== Caenorhabditis elegans YKT6 (Yeast v-SNARE) homolog (ykt-6) [Q9TXZ9] ==

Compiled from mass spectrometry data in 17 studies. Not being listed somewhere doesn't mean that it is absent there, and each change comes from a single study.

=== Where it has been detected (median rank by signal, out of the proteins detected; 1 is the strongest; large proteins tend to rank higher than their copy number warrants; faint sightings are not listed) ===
whole animal; #1100 of 5000 (3 studies, 1100 to 3000)
young adult; #1600 of 5200 (2 studies, 1000 to 2200)
dauer larva; #1300 of 3100 (1 study)
whole organism; #1500 of 4100 (6 studies, 1300 to 2700)
whole body; #1700 of 5100 (4 studies, 1500 to 2000)
larva; #1600 of 3300 (1 study)
intestine; #1400 of 2100 (1 study)
gonad; #1900 of 2700 (1 study)